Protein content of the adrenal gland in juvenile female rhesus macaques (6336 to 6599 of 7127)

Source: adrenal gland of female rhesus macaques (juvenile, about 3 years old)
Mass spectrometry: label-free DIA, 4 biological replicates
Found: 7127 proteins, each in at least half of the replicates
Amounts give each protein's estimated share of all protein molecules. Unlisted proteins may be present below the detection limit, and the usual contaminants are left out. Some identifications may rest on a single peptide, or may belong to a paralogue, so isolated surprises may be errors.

Rank	Gene or accession	Name	Abundance (ppm)	Found in
6336	EGK_04671	aldehyde oxidase	2.8	2/4
6337	POLR3C	DNA-directed RNA polymerase III subunit RPC3	2.8	3/4
6338	RELCH	RAB11-binding protein RELCH	2.8	3/4
6339	TTC27	Tetratricopeptide repeat protein 27	2.8	3/4
6340	A0A1D5QUX5		2.8	4/4
6341	RAPGEF4	Rap guanine nucleotide exchange factor 4	2.8	3/4
6342	A0A1D5RAD9		2.8	3/4
6343	FHIP1B	FHF complex subunit HOOK-interacting protein 1B	2.8	4/4
6344	EGK_20901	E3 ubiquitin-protein ligase XIAP	2.7	3/4
6345	TRAF2	TNF receptor-associated factor	2.7	3/4
6346	MGAT5	alpha-1,6-mannosyl-glycoprotein 6-beta-N-acetylglucosaminyltransferase	2.7	3/4
6347	TCEAL1	Transcription elongation factor A protein-like 1	2.7	2/4
6348	CUX1	Protein CASP	2.7	4/4
6349	MRPL42	Large ribosomal subunit protein mL42	2.7	3/4
6350	FZD7	Frizzled class receptor 7	2.7	3/4
6351	ARHGEF11	Rho guanine nucleotide exchange factor 11	2.7	3/4
6352	A0A1D5QA91		2.7	3/4
6353	SREBF2	Sterol regulatory element-binding protein 2	2.7	3/4
6354	SNX30	Sorting nexin-30	2.7	4/4
6355	F6PP78		2.7	4/4
6356	A0A1D5QNM6		2.7	4/4
6357	PLEKHM2	Pleckstrin homology domain-containing family M member 2	2.7	3/4
6358	TNR	Tenascin-R	2.7	3/4
6359	MFSD8	Major facilitator superfamily domain containing 8	2.7	2/4
6360	B3GNT9	Hexosyltransferase	2.7	3/4
6361	EGK_00826	Cytochrome P450 2J2	2.7	4/4
6362	KCTD18	Potassium channel tetramerization domain containing 18	2.7	3/4
6363	FPGT	Fucose-1-phosphate guanylyltransferase isoform 1	2.7	3/4
6364	PABIR2	PABIR family member 2	2.7	2/4
6365	EGK_00269	pancreatic elastase II	2.7	2/4
6366	A0A1D5QG13		2.7	4/4
6367	A0A1D5Q7W8		2.7	4/4
6368	A0A1D5Q8U8		2.7	3/4
6369	A0A1D5QL30		2.7	3/4
6370	DNASE1L1	Deoxyribonuclease	2.7	3/4
6371	ZNF384	Zinc finger protein 384	2.7	3/4
6372	RASL11A	small monomeric GTPase	2.7	3/4
6373	NPRL2	NPR2 like, GATOR1 complex subunit	2.7	3/4
6374	ERCC2	General transcription and DNA repair factor IIH helicase subunit XPD	2.7	3/4
6375	MCM3AP	Germinal-center associated nuclear protein	2.7	3/4
6376	BPI	Bactericidal permeability-increasing protein	2.7	2/4
6377	SETMAR	Histone-lysine N-methyltransferase SETMAR	2.7	4/4
6378	IRAK1	Interleukin-1 receptor-associated kinase 1	2.7	3/4
6379	DNAJC6	Auxilin	2.7	3/4
6380	MTUS1	Microtubule associated scaffold protein 1	2.7	3/4
6381	A0A1D5Q5U3		2.7	3/4
6382	PPIP5K2	Inositol hexakisphosphate and diphosphoinositol-pentakisphosphate kinase	2.7	3/4
6383	CTDP1	RNA polymerase II subunit A C-terminal domain phosphatase	2.7	3/4
6384	PTEN	Phosphatidylinositol 3,4,5-trisphosphate 3-phosphatase and dual-specificity protein phosphatase PTEN	2.7	3/4
6385	EGK_20030	Transcription initiation factor TFIID subunit 5	2.7	4/4
6386	F7GRE8		2.7	4/4
6387	CWC27	Spliceosome-associated protein CWC27 homolog	2.7	2/4
6388	G7NEA2		2.7	3/4
6389	RNF113A	RING finger protein 113A	2.7	4/4
6390	A0A1D5QXQ8		2.6	3/4
6391	ELTD1	Adhesion G protein-coupled receptor L4	2.6	4/4
6392	MTNAP1	Mitochondrial nucleoid associated protein 1	2.6	3/4
6393	A0A1D5R4P8		2.6	3/4
6394	FAIM	Fas apoptotic inhibitory molecule 1	2.6	2/4
6395	KIAA0513	KIAA0513	2.6	3/4
6396	SMG6	Telomerase-binding protein EST1A	2.6	3/4
6397	PDCD2L	Programmed cell death 2 like	2.6	3/4
6398	ADAMTSL1	ADAMTS-like protein 1	2.6	3/4
6399	WIZ	WIZ zinc finger	2.6	3/4
6400	UTP20	UTP20 small subunit processome component	2.6	3/4
6401	PPM1L	Protein phosphatase 1L	2.6	3/4
6402	KIF13A	Kinesin family member 13A	2.6	4/4
6403	TCEAL6	Transcription elongation factor A like 6	2.6	2/4
6404	ASF1A	Anti-silencing function 1A histone chaperone	2.6	2/4
6405	SSBP4	Single-stranded DNA-binding protein 4 isoform a	2.6	2/4
6406	INPP5F	Inositol polyphosphate-5-phosphatase F	2.6	3/4
6407	ZNF800	Zinc finger protein 800	2.6	3/4
6408	A0A1D5Q9E7		2.6	3/4
6409	A0A1D5QSW9		2.6	3/4
6410	EGK_12629	Exportin-6	2.6	4/4
6411	CCDC92	Coiled-coil domain containing 92	2.6	3/4
6412	NEBL	LIM and SH3 domain protein 1	2.6	3/4
6413	ALLC	Collectin-11	2.6	4/4
6414	RNF5	E3 ubiquitin-protein ligase RNF	2.6	4/4
6415	F7F4J1		2.6	4/4
6416	MOSPD2	Motile sperm domain-containing protein 2	2.6	3/4
6417	CSNK1G3	non-specific serine/threonine protein kinase	2.6	4/4
6418	MAP4K5	Mitogen-activated protein kinase kinase kinase kinase	2.6	2/4
6419	ARHGAP45	Rho GTPase-activating protein 45	2.6	4/4
6420	EGK_17039	Coiled-coil domain containing 69	2.5	4/4
6421	SLC7A1	High affinity cationic amino acid transporter 1	2.5	2/4
6422	FBXO30	F-box only protein 30	2.5	4/4
6423	A0A1D5Q5Y1		2.5	3/4
6424	A0A1D5QPI7		2.5	3/4
6425	NOL7	Nucleolar protein 7	2.5	3/4
6426	PRKCB	Protein kinase C	2.5	3/4
6427	RHAG	Ammonium transporter Rh type A	2.5	4/4
6428	LOC713553	RNA binding motif protein 4B	2.5	3/4
6429	SIN3B	Paired amphipathic helix protein Sin3b	2.5	3/4
6430	EGK_08023	Sedoheptulokinase	2.5	3/4
6431	FGD5	FYVE, RhoGEF and PH domain containing 5	2.5	4/4
6432	GAB1	GRB2 associated binding protein 1	2.5	3/4
6433	ASPA	Aspartoacylase	2.5	2/4
6434	EGK_06718	Ubiquitin carboxyl-terminal hydrolase	2.5	3/4
6435	A0A1D5QLW6		2.5	3/4
6436	EGK_18461	D-glutamate cyclase, mitochondrial	2.5	2/4
6437	C1H1orf35	Chromosome 1 C1orf35 homolog	2.5	3/4
6438	GLRX2	Glutaredoxin-2, mitochondrial	2.5	4/4
6439	LTBP2	Latent-transforming growth factor beta-binding protein 2	2.5	4/4
6440	MMP8	Matrix metallopeptidase 8	2.5	2/4
6441	A0A1D5R7V4		2.5	2/4
6442	ITGA2B	Integrin alpha-IIb	2.5	4/4
6443	KDM4B	Lysine-specific demethylase 4B	2.5	2/4
6444	RAB2B	small monomeric GTPase	2.5	2/4
6445	GPRASP1	G protein-coupled receptor associated sorting protein 1	2.5	3/4
6446	EGK_07223	Retinoic acid receptor RXR	2.5	3/4
6447	A0A1D5QGJ5		2.5	3/4
6448	A0A1D5RKG3		2.5	3/4
6449	NLGN3	Neuroligin 3	2.5	4/4
6450	ACOT11	Acyl-CoA thioesterase 11	2.5	2/4
6451	RIMOC1	RAB7A interacting MON1-CCZ1 complex subunit 1	2.5	3/4
6452	A0A1D5QDZ1		2.5	4/4
6453	PALMD	Palmdelphin	2.5	3/4
6454	PRUNE2	Protein prune homolog 2	2.5	2/4
6455	EGK_01260	RFX-type winged-helix domain-containing protein	2.5	3/4
6456	F7GM84		2.5	2/4
6457	A0A1D5QGP3		2.5	3/4
6458	AP5S1	Protein C20orf29	2.5	3/4
6459	LIMS2	LIM and senescent cell antigen-like-containing domain protein	2.5	3/4
6460	UTP15	U3 small nucleolar RNA-associated protein 15 homolog	2.5	4/4
6461	EIF4E3	Eukaryotic translation initiation factor 4E type 3	2.5	4/4
6462	TCF4	Transcription factor 4	2.4	3/4
6463	KCNJ5	G protein-activated inward rectifier potassium channel 4	2.4	2/4
6464	ERBIN	Erbin	2.4	4/4
6465	TRIM26	Tripartite motif-containing protein 26	2.4	4/4
6466	EPHB1	Ephrin type-B receptor 1	2.4	4/4
6467	EGK_12924	Probable RNA polymerase II nuclear localization protein SLC7A6OS	2.4	3/4
6468	USP25	Ubiquitin carboxyl-terminal hydrolase 25	2.4	3/4
6469	ATG4C	Cysteine protease	2.4	3/4
6470	MED8	Mediator of RNA polymerase II transcription subunit 8	2.4	3/4
6471	A0A1D5R668		2.4	3/4
6472	NPR2	Guanylate cyclase	2.4	3/4
6473	TBC1D2B	TBC1 domain family member 2B	2.4	3/4
6474	F7BLV9		2.4	4/4
6475	DDX24	ATP-dependent RNA helicase	2.4	3/4
6476	A0A1D5R2U1		2.4	3/4
6477	MEAK7	MTOR-associated protein MEAK7	2.4	4/4
6478	FCN3	Ficolin 3	2.4	3/4
6479	POLR3E	RNA polymerase III subunit E	2.4	3/4
6480	RUNDC3B	RUN domain-containing protein 3B	2.4	3/4
6481	A0A1D5RC90		2.4	3/4
6482	C11orf54	Ester hydrolase C11orf54	2.4	2/4
6483	ANKRD44	Ankyrin repeat domain 44	2.4	3/4
6484	WDR19	WD repeat-containing protein 19	2.4	3/4
6485	MCM5	DNA replication licensing factor MCM5	2.4	4/4
6486	EXD3	Putative exonuclease mut-7 homolog	2.4	4/4
6487	OSGEPL1	N(6)-L-threonylcarbamoyladenine synthase	2.4	4/4
6488	KIF1A	plus-end-directed kinesin ATPase	2.4	3/4
6489	A0A1D5Q6Q8		2.4	3/4
6490	PLEK	Pleckstrin	2.4	4/4
6491	SAP130	Sin3A associated protein 130	2.4	3/4
6492	DENND5B	DENN domain containing 5B	2.4	3/4
6493	EGK_05269	40S ribosomal protein S12	2.4	3/4
6494	UNC13B	Unc-13 homolog B	2.4	4/4
6495	TMEM106B	Transmembrane protein 106B	2.4	2/4
6496	A0A1D5R1J4		2.4	3/4
6497	CLSTN1	Beta-catenin-interacting protein 1	2.4	3/4
6498	TCN2	Transcobalamin-2	2.4	4/4
6499	GPATCH8	G-patch domain containing 8	2.4	4/4
6500	EGK_00991	UDP-N-acetylglucosamine transferase subunit ALG14	2.4	2/4
6501	A0A1D5R126		2.4	3/4
6502	SCYL3	Protein-associating with the carboxyl-terminal domain of ezrin	2.4	4/4
6503	SNX33	Sorting nexin	2.3	3/4
6504	EGK_17836	CREB-regulated transcription coactivator 3	2.3	3/4
6505	EGK_01094	Probable ATP-dependent RNA helicase DDX20	2.3	3/4
6506	EGK_06286	Protein FAM180B	2.3	4/4
6507	FOXK2	Forkhead box protein K2	2.3	3/4
6508	PRORP	Mitochondrial ribonuclease P catalytic subunit	2.3	4/4
6509	TPMT	Thiopurine S-methyltransferase	2.3	2/4
6510	A0A1D5QDJ3		2.3	3/4
6511	PEX26	Peroxisomal biosis factor 26	2.3	4/4
6512	POLD2	DNA polymerase delta subunit 2	2.3	4/4
6513	BTAF1	B-TFIID TATA-box binding protein associated factor 1	2.3	3/4
6514	TRAFD1	TRAF-type zinc finger domain-containing protein 1	2.3	3/4
6515	TGFBR2	TGF-beta receptor type-2	2.3	3/4
6516	ZNF451	E3 SUMO-protein ligase ZNF451	2.3	3/4
6517	PLCB4	1-phosphatidylinositol 4,5-bisphosphate phosphodiesterase	2.3	3/4
6518	EIF1B	Eukaryotic Translation initiation factor 1B	2.3	3/4
6519	TRAPPC9	Trafficking protein particle complex subunit 9	2.3	3/4
6520	PORCN	Protein-serine O-palmitoleoyltransferase porcupine	2.3	2/4
6521	F6YA45		2.3	3/4
6522	NAA16	N-alpha-acetyltransferase 16, NatA auxiliary subunit	2.3	3/4
6523	C3orf78	Ubiquinol-cytochrome c reductase complex assembly factor 5	2.3	4/4
6524	STRADA	STE20-related kinase adapter protein alpha	2.3	3/4
6525	DSC2	Desmocollin 2	2.3	3/4
6526	TTI1	TELO2 interacting protein 1	2.3	4/4
6527	RFX1	Regulatory factor X1	2.3	3/4
6528	AFTPH	Aftiphilin	2.3	3/4
6529	C1H1orf43	Chromosome 1 C1orf43 homolog	2.3	3/4
6530	AKAP11	A-kinase anchoring protein 11	2.3	3/4
6531	EPN2	Epsin 2	2.3	4/4
6532	RBM33	RNA-binding protein 33	2.3	2/4
6533	EGK_10242	Neurogenic locus notch homolog protein 3	2.3	2/4
6534	DDX31	ATP-dependent RNA helicase	2.3	3/4
6535	PDZD8	PDZ domain-containing protein 8	2.2	4/4
6536	A0A1D5Q0S3	Uncharacterized protein	2.2	3/4
6537	LOC713027	Alpha-amylase	2.2	2/4
6538	STAT5A	Signal transducer and activator of transcription	2.2	2/4
6539	STXBP2	Syntaxin binding protein 2	2.2	4/4
6540	GNPTG	N-acetylglucosamine-1-phosphotransferase subunit gamma	2.2	3/4
6541	STON2	Stonin-2	2.2	3/4
6542	MED12	Mediator complex subunit 12	2.2	3/4
6543	F6PJA1		2.2	3/4
6544	F6Q8S5		2.2	3/4
6545	F7B665		2.2	3/4
6546	EGK_14330	AIG1-type G domain-containing protein	2.2	3/4
6547	FAM234A	Protein FAM234A	2.2	3/4
6548	HMCES	Abasic site processing protein HMCES	2.2	3/4
6549	A0A1D5Q230		2.2	2/4
6550	F7HAL7		2.2	3/4
6551	F7GYD1		2.2	4/4
6552	EGK_21347	Ig-like domain-containing protein	2.2	2/4
6553	EGK_00246	UBA domain-containing protein	2.2	4/4
6554	WDFY3	WD repeat and FYVE domain-containing protein 3	2.2	3/4
6555	A0A1D5Q2V4		2.2	2/4
6556	STK38	non-specific serine/threonine protein kinase	2.2	3/4
6557	AMDHD1	Probable imidazolonepropionase	2.2	3/4
6558	ZNF658	Zinc finger protein 658	2.2	2/4
6559	ST3GAL4	CMP-N-acetylneuraminate-beta-galactosamide-alpha-2,3-sialyltransferase 4	2.2	2/4
6560	ROR2	Receptor tyrosine kinase like orphan receptor 2	2.2	4/4
6561	KIF21A	Kinesin-like protein KIF21A	2.2	3/4
6562	EGK_05903	DNA-binding protein SMUBP-2	2.2	3/4
6563	EGK_18301	Protein PALS1	2.2	4/4
6564	A0A1D5R7L4		2.1	3/4
6565	F6X9Y3		2.1	4/4
6566	LRRC1	Leucine-rich repeat-containing protein 1	2.1	3/4
6567	CEMIP2	hyaluronoglucosaminidase	2.1	3/4
6568	ANTXR2	Anthrax toxin receptor	2.1	4/4
6569	PUS7	Pseudouridylate synthase 7 homolog	2.1	4/4
6570	A0A1D5QT53		2.1	3/4
6571	MSRB3	L-methionine (R)-S-oxide reductase	2.1	4/4
6572	UBL7	Ubiquitin-like protein 7	2.1	3/4
6573	ADCYAP1R1	ADCYAP receptor type I	2.1	2/4
6574	DCAF10	DDB1- and CUL4-associated factor 10	2.1	3/4
6575	CCNT2	Cyclin-T2 isoform b	2.1	3/4
6576	AKAP10	A-kinase anchor protein 10, mitochondrial	2.1	3/4
6577	F6TN21		2.1	3/4
6578	F7EJ81		2.1	3/4
6579	ITFG2	Integrin alpha FG-GAP repeat containing 2	2.1	4/4
6580	RBM28	RNA-binding protein 28	2.1	4/4
6581	DGKZ	Diacylglycerol kinase	2.1	3/4
6582	EGK_12623	Non-structural maintenance of chromosomes element 1 homolog	2.1	3/4
6583	C2orf72	Uncharacterized protein C2orf72	2.1	2/4
6584	TOMM40L	Translocase of outer mitochondrial membrane 40 like	2.1	2/4
6585	AIF1L	Allograft inflammatory factor 1 like	2.1	3/4
6586	WDR74	WD repeat-containing protein 74	2.1	3/4
6587	Mamu-I	MHC class 1 protein	2.1	3/4
6588	G7MMD5		2.1	2/4
6589	F6UM31		2.1	2/4
6590	CCDC50	Coiled-coil domain containing 50	2.1	3/4
6591	SPHK2	sphingosine kinase	2.1	4/4
6592	A5HBA4	Tryptase	2.1	3/4
6593	SLC35E1	Solute carrier family 35 member E1	2.1	4/4
6594	F7F0T6		2.1	4/4
6595	IL16	Pro-interleukin-16	2.1	2/4
6596	A0A1D5QGI8		2.1	3/4
6597	W8JFQ6	MHC class II antigen	2.1	2/4
6598	TES	Testin	2.1	3/4
6599	A0A1D5QKP8		2.1	2/4